# CG4670, Sulfhydryl oxidase, Drosophila melanogaster

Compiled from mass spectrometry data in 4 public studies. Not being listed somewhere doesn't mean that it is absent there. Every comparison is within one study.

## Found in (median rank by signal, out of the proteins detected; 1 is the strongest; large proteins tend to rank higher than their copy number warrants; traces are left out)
- male accessory gland [rank 450 of 1500 (1 study)]
- head [rank 1300 of 5300 (1 study)]
- whole body [rank 1300 of 3100 (1 study)]

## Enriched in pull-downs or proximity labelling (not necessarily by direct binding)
- biotinylated proteins pulled down from larval hemolymph of Drosophila melanogaster expressing a biotin ligase in the fat body; Golgi Mgat2-TurboID vs lacZ control without TurboID: 160× (n=3)
- biotinylated proteins pulled down from larval hemolymph of Drosophila melanogaster expressing a biotin ligase in the fat body; ER BirA*G3-ER vs lacZ control without TurboID: 23× (n=3)
- biotinylated proteins pulled down from larval hemolymph of Drosophila melanogaster expressing a biotin ligase in the fat body; Golgi Mgat2-TurboID vs cytosolic V5-TurboID: quantified only in Golgi Mgat2-TurboID (n=3)